**Hematological and neurological expressed 1-like protein (I79_007934) in Cricetulus griseus**

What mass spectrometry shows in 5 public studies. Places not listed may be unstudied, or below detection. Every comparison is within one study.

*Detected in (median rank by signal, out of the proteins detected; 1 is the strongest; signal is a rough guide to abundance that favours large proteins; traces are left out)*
CHO cells | #230 of 1100 (1 study)
CHO-K1 cells | #1000 of 3700 (4 studies, 180 to 2000)
CHO-K1GS cells | #2100 of 4700 (1 study)

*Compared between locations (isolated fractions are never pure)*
small extracellular vesicles vs microvesicles, late death phase, in Cricetulus griseus CHO-K1 cells: quantified only in MV late death (n=2)
small extracellular vesicles vs soluble host cell protein, late death phase, in Cricetulus griseus CHO-K1 cells: quantified only in HCP late death (n=2)